# PA1228, Uncharacterized protein in Pseudomonas aeruginosa [Q9I4B0]

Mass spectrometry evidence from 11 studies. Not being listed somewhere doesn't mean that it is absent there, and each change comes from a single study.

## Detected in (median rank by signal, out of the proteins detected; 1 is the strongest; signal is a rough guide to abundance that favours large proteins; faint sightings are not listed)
cultured cells (Pseudomonas aeruginosa with Pseudomonas phage phiKZ) [no. 1100 of 3000 (2 studies, 800 to 1400)]
cultured cells [no. 1300 of 2800 (7 studies, 580 to 2800)]
cultured cells (Pseudomonas aeruginosa with Pseudomonas phage WCHPA-P1) [no. 1900 of 3400 (1 study)]

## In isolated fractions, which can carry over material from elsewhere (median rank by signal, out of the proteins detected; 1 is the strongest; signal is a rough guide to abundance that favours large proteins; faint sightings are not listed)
cultured cells, extracellular vesicles [no. 130 of 1800 (1 study)]
cultured cells, soluble fraction [no. 300 of 2200 (1 study)]

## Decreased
oxaborole-resistant mutant 5 vs wild type [Pseudomonas aeruginosa cultured in LB medium to early stationary phase]: 1.7× (n=4)
oxaborole-resistant mutant 7 vs wild type [Pseudomonas aeruginosa cultured in LB medium to early stationary phase]: 1.8× (n=4)